# Pseudomonas aeruginosa Probable 3-ketoacyl-CoA thiolase (PA14_13090) [A0A0H2ZFK4]

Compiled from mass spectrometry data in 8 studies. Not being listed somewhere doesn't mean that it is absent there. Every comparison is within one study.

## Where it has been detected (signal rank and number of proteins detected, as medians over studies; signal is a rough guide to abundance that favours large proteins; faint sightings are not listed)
* pellicle biofilm  no. 370 of 1800 (1 study)
* cultured cells  no. 910 of 2600 (7 studies, 250 to 2100)

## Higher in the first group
* transition to carbon starvation (immediately after switch) vs 48 h nitrogen starvation, in Pseudomonas aeruginosa UCBPP-PA14 cells in MOPS minimal medium: 2.5-fold (n=4)
* 24 h carbon starvation (after nitrogen starvation) vs 48 h nitrogen starvation, in Pseudomonas aeruginosa UCBPP-PA14 cells in MOPS minimal medium: 2.4-fold (n=4)
* nutrient-replete growth vs 48 h nitrogen starvation, in Pseudomonas aeruginosa UCBPP-PA14 cells in MOPS minimal medium: 11-fold (n=4)
* 6 h vs 1 h of growth, in Pseudomonas aeruginosa PA14 liquid cultures: 1.5-fold (n=4)